# cut15 (Importin subunit alpha-1) in Schizosaccharomyces pombe

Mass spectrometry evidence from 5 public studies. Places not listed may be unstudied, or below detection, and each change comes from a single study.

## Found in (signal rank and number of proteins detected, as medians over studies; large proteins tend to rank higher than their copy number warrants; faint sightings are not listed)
• cultured cells: rank 890 of 2400 (4 studies, 730 to 960)

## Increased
• thiamine (4 h, slp1 repression) vs 0 h, in fission yeast p41-nmt1:slp1 cells grown in EMM: 1.9× (n=4)
• phosphate-free medium for 8 h vs before starvation, in Schizosaccharomyces pombe whole-cell lysates: 1.7×
• phosphate-free medium for 12 h vs before starvation, in Schizosaccharomyces pombe whole-cell lysates: 1.9×
• phosphate-free medium for 24 h vs before starvation, in Schizosaccharomyces pombe whole-cell lysates: 2.3×